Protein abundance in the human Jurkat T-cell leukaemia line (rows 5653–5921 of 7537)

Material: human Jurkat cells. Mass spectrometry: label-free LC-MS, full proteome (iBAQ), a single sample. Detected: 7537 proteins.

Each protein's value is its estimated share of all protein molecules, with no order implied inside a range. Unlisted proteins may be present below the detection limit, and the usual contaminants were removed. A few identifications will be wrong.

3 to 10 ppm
{"Gene": "ABCD1", "Protein name": "ATP-binding cassette sub-family D member 1"}
{"Gene": "ABHD5", "Protein name": "1-acylglycerol-3-phosphate O-acyltransferase ABHD5"}
{"Gene": "ACTBL2", "Protein name": "Beta-actin-like protein 2"}
{"Gene": "ADCK1", "Protein name": "AarF domain-containing protein kinase 1"}
{"Gene": "AGGF1", "Protein name": "Angiogenic factor with G patch and FHA domains 1"}
{"Gene": "AGO3", "Protein name": "Protein argonaute-3"}
{"Gene": "ALAS1", "Protein name": "5-aminolevulinate synthase, non-specific, mitochondrial"}
{"Gene": "ALS2", "Protein name": "Alsin"}
{"Gene": "ANKRD40", "Protein name": "Ankyrin repeat domain-containing protein 40"}
{"Gene": "ANKRD46", "Protein name": "Ankyrin repeat domain-containing protein 46"}
{"Gene": "ARMH3", "Protein name": "Armadillo-like helical domain-containing protein 3"}
{"Gene": "ASB3", "Protein name": "Ankyrin repeat and SOCS box protein 3"}
{"Gene": "ATP11A", "Protein name": "Phospholipid-transporting ATPase IH"}
{"Gene": "ATP7A", "Protein name": "Copper-transporting ATPase 1"}
{"Gene": "ATRX", "Protein name": "Transcriptional regulator ATRX"}
{"Gene": "ATXN1L", "Protein name": "Ataxin-1-like"}
{"Gene": "BRD9", "Protein name": "Bromodomain-containing protein 9"}
{"Gene": "BRF1", "Protein name": "Transcription factor IIIB 90 kDa subunit"}
{"Gene": "C1orf21", "Protein name": "Uncharacterized protein C1orf21"}
{"Gene": "C7orf25", "Protein name": "UPF0415 protein C7orf25"}
{"Gene": "C9orf72", "Protein name": "Guanine nucleotide exchange factor C9orf72"}
{"Gene": "CARD11", "Protein name": "Caspase recruitment domain-containing protein 11"}
{"Gene": "CARD8", "Protein name": "Caspase recruitment domain-containing protein 8"}
{"Gene": "CCDC85C", "Protein name": "Coiled-coil domain-containing protein 85C"}
{"Gene": "CCNA2", "Protein name": "Cyclin-A2"}
{"Gene": "CCNL1", "Protein name": "Cyclin-L1"}
{"Gene": "CCNT2", "Protein name": "Cyclin-T2"}
{"Gene": "CD68", "Protein name": "Macrosialin"}
{"Gene": "CDR2L", "Protein name": "Cerebellar degeneration-related protein 2-like"}
{"Gene": "CEP112", "Protein name": "Centrosomal protein of 112 kDa"}
{"Gene": "CHFR", "Protein name": "E3 ubiquitin-protein ligase CHFR"}
{"Gene": "CHKA", "Protein name": "Choline kinase alpha"}
{"Gene": "CHN1", "Protein name": "N-chimaerin"}
{"Gene": "CIC", "Protein name": "Protein capicua homolog"}
{"Gene": "CLEC16A", "Protein name": "Protein CLEC16A"}
{"Gene": "CLU", "Protein name": "Clusterin"}
{"Gene": "CNNM4", "Protein name": "Metal transporter CNNM4"}
{"Gene": "COIL", "Protein name": "Coilin"}
{"Gene": "CRBN", "Protein name": "Protein cereblon"}
{"Gene": "CREG1", "Protein name": "Protein CREG1"}
{"Gene": "CRIPT", "Protein name": "Cysteine-rich PDZ-binding protein"}
{"Gene": "CROT", "Protein name": "Peroxisomal carnitine O-octanoyltransferase"}
{"Gene": "CRTC3", "Protein name": "CREB-regulated transcription coactivator 3"}
{"Gene": "CST3", "Protein name": "Cystatin-C"}
{"Gene": "CTDNEP1", "Protein name": "CTD nuclear envelope phosphatase 1"}
{"Gene": "CYP2J2", "Protein name": "Cytochrome P450 2J2"}
{"Gene": "D2HGDH", "Protein name": "D-2-hydroxyglutarate dehydrogenase, mitochondrial"}
{"Gene": "DAG1", "Protein name": "Dystroglycan 1"}
{"Gene": "DAPK3", "Protein name": "Death-associated protein kinase 3"}
{"Gene": "DDHD1", "Protein name": "Phospholipase DDHD1"}
{"Gene": "DDX28", "Protein name": "Probable ATP-dependent RNA helicase DDX28"}
{"Gene": "DENND1B", "Protein name": "DENN domain-containing protein 1B"}
{"Gene": "DHX57", "Protein name": "Putative ATP-dependent RNA helicase DHX57"}
{"Gene": "DNAJB5", "Protein name": "DnaJ homolog subfamily B member 5"}
{"Gene": "DOCK5", "Protein name": "Dedicator of cytokinesis protein 5"}
{"Gene": "DPYSL5", "Protein name": "Dihydropyrimidinase-related protein 5"}
{"Gene": "DSG2", "Protein name": "Desmoglein-2"}
{"Gene": "E2F6", "Protein name": "Transcription factor E2F6"}
{"Gene": "EDEM3", "Protein name": "ER degradation-enhancing alpha-mannosidase-like protein 3"}
{"Gene": "EHMT1", "Protein name": "Histone-lysine N-methyltransferase EHMT1"}
{"Gene": "EME1", "Protein name": "Structure-specific endonuclease subunit EME1"}
{"Gene": "EML1", "Protein name": "Echinoderm microtubule-associated protein-like 1"}
{"Gene": "ENO3", "Protein name": "Beta-enolase"}
{"Gene": "ERBB2", "Protein name": "Receptor tyrosine-protein kinase erbB-2"}
{"Gene": "EVI5L", "Protein name": "EVI5-like protein"}
{"Gene": "EXOG", "Protein name": "Nuclease EXOG, mitochondrial"}
{"Gene": "FAM111B", "Protein name": "Serine protease FAM111B"}
{"Gene": "FAM118A", "Protein name": "Protein FAM118A"}
{"Gene": "FAM234A", "Protein name": "Protein FAM234A"}
{"Gene": "FAM3A", "Protein name": "Protein FAM3A"}
{"Gene": "FAM83D", "Protein name": "Protein FAM83D"}
{"Gene": "FANCG", "Protein name": "Fanconi anemia group G protein"}
{"Gene": "FASTKD2", "Protein name": "FAST kinase domain-containing protein 2, mitochondrial"}
{"Gene": "FOXJ2", "Protein name": "Forkhead box protein J2"}
{"Gene": "FREM2", "Protein name": "FRAS1-related extracellular matrix protein 2"}
{"Gene": "FSAF1", "Protein name": "40S small subunit processome assembly factor 1"}
{"Gene": "FYCO1", "Protein name": "FYVE and coiled-coil domain-containing protein 1"}
{"Gene": "GADD45GIP1", "Protein name": "Large ribosomal subunit protein mL64"}
{"Gene": "GATAD1", "Protein name": "GATA zinc finger domain-containing protein 1"}
{"Gene": "GBA1", "Protein name": "Lysosomal acid glucosylceramidase"}
{"Gene": "GRPEL2", "Protein name": "GrpE protein homolog 2, mitochondrial"}
{"Gene": "GTF2E1", "Protein name": "General transcription factor IIE subunit 1"}
{"Gene": "HAGHL", "Protein name": "Hydroxyacylglutathione hydrolase-like protein"}
{"Gene": "HCK", "Protein name": "Tyrosine-protein kinase HCK"}
{"Gene": "HDAC5", "Protein name": "Histone deacetylase 5"}
{"Gene": "HERC2", "Protein name": "E3 ubiquitin-protein ligase HERC2"}
{"Gene": "HMGXB4", "Protein name": "HMG domain-containing protein 4"}
{"Gene": "HNMT", "Protein name": "Histamine N-methyltransferase"}
{"Gene": "HPS3", "Protein name": "BLOC-2 complex member HPS3"}
{"Gene": "HPS5", "Protein name": "BLOC-2 complex member HPS5"}
{"Gene": "IBTK", "Protein name": "Inhibitor of Bruton tyrosine kinase"}
{"Gene": "IL1RAP", "Protein name": "Interleukin-1 receptor accessory protein"}
{"Gene": "INSR", "Protein name": "Insulin receptor"}
{"Gene": "IQCB1", "Protein name": "IQ calmodulin-binding motif-containing protein 1"}
{"Gene": "IQSEC1", "Protein name": "IQ motif and SEC7 domain-containing protein 1"}
{"Gene": "ISL2", "Protein name": "Insulin gene enhancer protein ISL-2"}
{"Gene": "ITM2C", "Protein name": "Integral membrane protein 2C"}
{"Gene": "ITPKB", "Protein name": "Inositol-trisphosphate 3-kinase B"}
{"Gene": "JMY", "Protein name": "Junction-mediating and -regulatory protein"}
{"Gene": "KAT5", "Protein name": "Histone acetyltransferase KAT5"}
{"Gene": "KATNAL1", "Protein name": "Katanin p60 ATPase-containing subunit A-like 1"}
{"Gene": "KCT2", "Protein name": "Keratinocyte-associated transmembrane protein 2"}
{"Gene": "KCTD18", "Protein name": "BTB/POZ domain-containing protein KCTD18"}
{"Gene": "KDM5C", "Protein name": "Lysine-specific demethylase 5C"}
{"Gene": "KDM6A", "Protein name": "Lysine-specific demethylase 6A"}
{"Gene": "KIAA0319L", "Protein name": "Dyslexia-associated protein KIAA0319-like protein"}
{"Gene": "KIAA2013", "Protein name": "Uncharacterized protein KIAA2013"}
{"Gene": "KIFAP3", "Protein name": "Kinesin-associated protein 3"}
{"Gene": "KRIT1", "Protein name": "Krev interaction trapped protein 1"}
{"Gene": "LAMB1", "Protein name": "Laminin subunit beta-1"}
{"Gene": "LDLR", "Protein name": "Low-density lipoprotein receptor"}
{"Gene": "LIMK1", "Protein name": "LIM domain kinase 1"}
{"Gene": "LMO1/LMO3", "Protein name": "Rhombotin-1"}
{"Gene": "LPCAT4", "Protein name": "Lysophospholipid acyltransferase LPCAT4"}
{"Gene": "LPIN3", "Protein name": "Phosphatidate phosphatase LPIN3"}
{"Gene": "LRRC8D", "Protein name": "Volume-regulated anion channel subunit LRRC8D"}
{"Gene": "LSM11", "Protein name": "U7 snRNA-associated Sm-like protein LSm11"}
{"Gene": "LTN1", "Protein name": "E3 ubiquitin-protein ligase listerin"}
{"Gene": "MAIP1", "Protein name": "m-AAA protease-interacting protein 1, mitochondrial"}
{"Gene": "MAN2A2", "Protein name": "Alpha-mannosidase 2x"}
{"Gene": "MAN2B2", "Protein name": "Epididymis-specific alpha-mannosidase"}
{"Gene": "MAPK13", "Protein name": "Mitogen-activated protein kinase 13"}
{"Gene": "MAPKAP1", "Protein name": "Target of rapamycin complex 2 subunit MAPKAP1"}
{"Gene": "MAPKBP1", "Protein name": "Mitogen-activated protein kinase-binding protein 1"}
{"Gene": "MARCHF7", "Protein name": "E3 ubiquitin-protein ligase MARCHF7"}
{"Gene": "MAST3", "Protein name": "Microtubule-associated serine/threonine-protein kinase 3"}
{"Gene": "MED12L", "Protein name": "Mediator of RNA polymerase II transcription subunit 12-like protein"}
{"Gene": "MED13L", "Protein name": "Mediator of RNA polymerase II transcription subunit 13-like"}
{"Gene": "MED6", "Protein name": "Mediator of RNA polymerase II transcription subunit 6"}
{"Gene": "MELK", "Protein name": "Maternal embryonic leucine zipper kinase"}
{"Gene": "METTL25", "Protein name": "Probable methyltransferase-like protein 25"}
{"Gene": "MFF", "Protein name": "Mitochondrial fission factor"}
{"Gene": "MFSD14B", "Protein name": "Hippocampus abundant transcript-like protein 1"}
{"Gene": "MICAL3", "Protein name": "[F-actin]-monooxygenase MICAL3"}
{"Gene": "MINDY1", "Protein name": "Ubiquitin carboxyl-terminal hydrolase MINDY-1"}
{"Gene": "MPHOSPH8", "Protein name": "M-phase phosphoprotein 8"}
{"Gene": "MRNIP", "Protein name": "MRN complex-interacting protein"}
{"Gene": "MRPL32", "Protein name": "Large ribosomal subunit protein bL32m"}
{"Gene": "MRTFA", "Protein name": "Myocardin-related transcription factor A"}
{"Gene": "MTCL2", "Protein name": "Microtubule cross-linking factor 2"}
{"Gene": "MTERF4", "Protein name": "Transcription termination factor 4, mitochondrial"}
{"Gene": "MTHFR", "Protein name": "Methylenetetrahydrofolate reductase (NADPH)"}
{"Gene": "MYCBP2", "Protein name": "E3 ubiquitin-protein ligase MYCBP2"}
{"Gene": "MYO1F", "Protein name": "Unconventional myosin-If"}
{"Gene": "NAGLU", "Protein name": "Alpha-N-acetylglucosaminidase"}
{"Gene": "NCAM2", "Protein name": "Neural cell adhesion molecule 2"}
{"Gene": "NCOA2", "Protein name": "Nuclear receptor coactivator 2"}
{"Gene": "NCOA7", "Protein name": "Nuclear receptor coactivator 7"}
{"Gene": "NEO1", "Protein name": "Neogenin"}
{"Gene": "NEU3", "Protein name": "Sialidase-3"}
{"Gene": "NFKBIB", "Protein name": "NF-kappa-B inhibitor beta"}
{"Gene": "NHSL2", "Protein name": "NHS-like protein 2"}
{"Gene": "NMRK1", "Protein name": "Nicotinamide riboside kinase 1"}
{"Gene": "NOMO1", "Protein name": "BOS complex subunit NOMO1"}
{"Gene": "NPC1", "Protein name": "NPC intracellular cholesterol transporter 1"}
{"Gene": "NR2C1", "Protein name": "Nuclear receptor subfamily 2 group C member 1"}
{"Gene": "NVL", "Protein name": "Nuclear valosin-containing protein-like"}
{"Gene": "OASL", "Protein name": "2'-5'-oligoadenylate synthase-like protein"}
{"Gene": "OCRL", "Protein name": "Inositol polyphosphate 5-phosphatase OCRL"}
{"Gene": "OGDHL", "Protein name": "2-oxoglutarate dehydrogenase-like, mitochondrial"}
{"Gene": "PALMD", "Protein name": "Palmdelphin"}
{"Gene": "PANK2", "Protein name": "Pantothenate kinase 2, mitochondrial"}
{"Gene": "PARP4", "Protein name": "Protein mono-ADP-ribosyltransferase PARP4"}
{"Gene": "PCBP4", "Protein name": "Poly(rC)-binding protein 4"}
{"Gene": "PDCD2", "Protein name": "Programmed cell death protein 2"}
{"Gene": "PDIA2", "Protein name": "Protein disulfide-isomerase A2"}
{"Gene": "PDSS2", "Protein name": "All trans-polyprenyl-diphosphate synthase PDSS2"}
{"Gene": "PHACTR4", "Protein name": "Phosphatase and actin regulator 4"}
{"Gene": "PHF12", "Protein name": "PHD finger protein 12"}
{"Gene": "PHRF1", "Protein name": "PHD and RING finger domain-containing protein 1"}
{"Gene": "PIK3C2B", "Protein name": "Phosphatidylinositol 4-phosphate 3-kinase C2 domain-containing subunit beta"}
{"Gene": "PIK3CB", "Protein name": "Phosphatidylinositol 4,5-bisphosphate 3-kinase catalytic subunit beta isoform"}
{"Gene": "PITPNC1", "Protein name": "Cytoplasmic phosphatidylinositol transfer protein 1"}
{"Gene": "PKN2", "Protein name": "Serine/threonine-protein kinase N2"}
{"Gene": "PLCB1", "Protein name": "1-phosphatidylinositol 4,5-bisphosphate phosphodiesterase beta-1"}
{"Gene": "POC5", "Protein name": "Centrosomal protein POC5"}
{"Gene": "POGLUT2", "Protein name": "Protein O-glucosyltransferase 2"}
{"Gene": "POU3F2/POU3F3/POU5F1/…", "Protein name": "POU domain, class 3, transcription factor 2"}
{"Gene": "PPL", "Protein name": "Periplakin"}
{"Gene": "PRR12", "Protein name": "Proline-rich protein 12"}
{"Gene": "PRRC2B", "Protein name": "Protein PRRC2B"}
{"Gene": "PTPDC1", "Protein name": "Protein tyrosine phosphatase domain-containing protein 1"}
{"Gene": "PTPRK", "Protein name": "Receptor-type tyrosine-protein phosphatase kappa"}
{"Gene": "PTPRS", "Protein name": "Receptor-type tyrosine-protein phosphatase S"}
{"Gene": "PYROXD1", "Protein name": "Pyridine nucleotide-disulfide oxidoreductase domain-containing protein 1"}
{"Gene": "RAB11FIP5", "Protein name": "Rab11 family-interacting protein 5"}
{"Gene": "RALGAPA2", "Protein name": "Ral GTPase-activating protein subunit alpha-2"}
{"Gene": "RASGRP1", "Protein name": "RAS guanyl-releasing protein 1"}
{"Gene": "RASSF7", "Protein name": "Ras association domain-containing protein 7"}
{"Gene": "RBKS", "Protein name": "Ribokinase"}
{"Gene": "RBL2", "Protein name": "Retinoblastoma-like protein 2"}
{"Gene": "RCCD1", "Protein name": "RCC1 domain-containing protein 1"}
{"Gene": "REEP4", "Protein name": "Receptor expression-enhancing protein 4"}
{"Gene": "RETSAT", "Protein name": "All-trans-retinol 13,14-reductase"}
{"Gene": "RFX7", "Protein name": "DNA-binding protein RFX7"}
{"Gene": "RGS12", "Protein name": "Regulator of G-protein signaling 12"}
{"Gene": "RHOH", "Protein name": "Rho-related GTP-binding protein RhoH"}
{"Gene": "RICTOR", "Protein name": "Rapamycin-insensitive companion of mTOR"}
{"Gene": "RIMS3", "Protein name": "Regulating synaptic membrane exocytosis protein 3"}
{"Gene": "RPS19BP1", "Protein name": "Active regulator of SIRT1"}
{"Gene": "RREB1", "Protein name": "Ras-responsive element-binding protein 1"}
{"Gene": "S100PBP", "Protein name": "S100P-binding protein"}
{"Gene": "SACS", "Protein name": "Sacsin"}
{"Gene": "SALL2", "Protein name": "Sal-like protein 2"}
{"Gene": "SAMD4B", "Protein name": "Protein Smaug homolog 2"}
{"Gene": "SAV1", "Protein name": "Protein salvador homolog 1"}
{"Gene": "SCAP", "Protein name": "Sterol regulatory element-binding protein cleavage-activating protein"}
{"Gene": "SEC14L1", "Protein name": "SEC14-like protein 1"}
{"Gene": "SH3BP1", "Protein name": "SH3 domain-binding protein 1"}
{"Gene": "SHKBP1", "Protein name": "SH3KBP1-binding protein 1"}
{"Gene": "SLC12A6", "Protein name": "Solute carrier family 12 member 6"}
{"Gene": "SLC19A1", "Protein name": "Reduced folate transporter"}
{"Gene": "SLC25A10", "Protein name": "Mitochondrial dicarboxylate carrier"}
{"Gene": "SLC25A32", "Protein name": "Solute carrier family 25 member 32"}
{"Gene": "SLC27A1", "Protein name": "Long-chain fatty acid transport protein 1"}
{"Gene": "SLC43A1", "Protein name": "Large neutral amino acids transporter small subunit 3"}
{"Gene": "SMAD1", "Protein name": "Mothers against decapentaplegic homolog 1"}
{"Gene": "SMC1B", "Protein name": "Structural maintenance of chromosomes protein 1B"}
{"Gene": "SNX14", "Protein name": "Sorting nexin-14"}
{"Gene": "SNX16", "Protein name": "Sorting nexin-16"}
{"Gene": "SPEN", "Protein name": "Msx2-interacting protein"}
{"Gene": "SREBF2", "Protein name": "Sterol regulatory element-binding protein 2"}
{"Gene": "ST3GAL1", "Protein name": "CMP-N-acetylneuraminate-beta-galactosamide-alpha-2,3-sialyltransferase 1"}
{"Gene": "STIL", "Protein name": "SCL-interrupting locus protein"}
{"Gene": "STX3", "Protein name": "Syntaxin-3"}
{"Gene": "SUFU", "Protein name": "Suppressor of fused homolog"}
{"Gene": "SYCP1", "Protein name": "Synaptonemal complex protein 1"}
{"Gene": "TADA3", "Protein name": "Transcriptional adapter 3"}
{"Gene": "TANGO6", "Protein name": "Transport and Golgi organization protein 6 homolog"}
{"Gene": "TCEA2", "Protein name": "Transcription elongation factor A protein 2"}
{"Gene": "TEDC2", "Protein name": "Tubulin epsilon and delta complex protein 2"}
{"Gene": "TEPSIN", "Protein name": "AP-4 complex accessory subunit Tepsin"}
{"Gene": "TFE3", "Protein name": "Transcription factor E3"}
{"Gene": "TFEB", "Protein name": "Transcription factor EB"}
{"Gene": "THADA", "Protein name": "tRNA (32-2'-O)-methyltransferase regulator THADA"}
{"Gene": "TJP3", "Protein name": "Tight junction protein ZO-3"}
{"Gene": "TMEM223", "Protein name": "Transmembrane protein 223"}
{"Gene": "TMEM231", "Protein name": "Transmembrane protein 231"}
{"Gene": "TMEM259", "Protein name": "Membralin"}
{"Gene": "TNFAIP2", "Protein name": "Tumor necrosis factor alpha-induced protein 2"}
{"Gene": "TNRC6C", "Protein name": "Trinucleotide repeat-containing gene 6C protein"}
{"Gene": "TOM1L1", "Protein name": "TOM1-like protein 1"}
{"Gene": "TRIM14", "Protein name": "Tripartite motif-containing protein 14"}
{"Gene": "TRIM5", "Protein name": "Tripartite motif-containing protein 5"}
{"Gene": "TRMT2B", "Protein name": "tRNA (uracil-5-)-methyltransferase homolog B"}
{"Gene": "TSR3", "Protein name": "18S rRNA aminocarboxypropyltransferase"}
{"Gene": "UBP1", "Protein name": "Upstream-binding protein 1"}
{"Gene": "USP1", "Protein name": "Ubiquitin carboxyl-terminal hydrolase 1"}
{"Gene": "USP16", "Protein name": "Ubiquitin carboxyl-terminal hydrolase 16"}
{"Gene": "UTP20", "Protein name": "Small subunit processome component 20 homolog"}
{"Gene": "UTP6", "Protein name": "U3 small nucleolar RNA-associated protein 6 homolog"}
{"Gene": "UXS1", "Protein name": "UDP-glucuronic acid decarboxylase 1"}
{"Gene": "VANGL1", "Protein name": "Vang-like protein 1"}
{"Gene": "VPS41", "Protein name": "Vacuolar protein sorting-associated protein 41 homolog"}
{"Gene": "WASF3", "Protein name": "Actin-binding protein WASF3"}
{"Gene": "WDR91", "Protein name": "WD repeat-containing protein 91"}
{"Gene": "WWOX", "Protein name": "WW domain-containing oxidoreductase"}
{"Gene": "XRCC3", "Protein name": "DNA repair protein XRCC3"}
{"Gene": "YDJC", "Protein name": "Carbohydrate deacetylase"}
{"Gene": "ZBTB17", "Protein name": "Zinc finger and BTB domain-containing protein 17"}
{"Gene": "ZCCHC4", "Protein name": "rRNA N(6)-adenosine-methyltransferase ZCCHC4"}
{"Gene": "ZCCHC7", "Protein name": "Zinc finger CCHC domain-containing protein 7"}
{"Gene": "ZFAND5", "Protein name": "AN1-type zinc finger protein 5"}
{"Gene": "ZFX/ZFY", "Protein name": "Zinc finger X-chromosomal protein"}
{"Gene": "ZNF146", "Protein name": "Zinc finger protein OZF"}
{"Gene": "ZNF264", "Protein name": "Zinc finger protein 264"}
{"Gene": "ZNF280D", "Protein name": "Zinc finger protein 280D"}
{"Gene": "ZYG11B", "Protein name": "Protein zyg-11 homolog B"}
{"Gene": "ZZZ3", "Protein name": "ZZ-type zinc finger-containing protein 3"}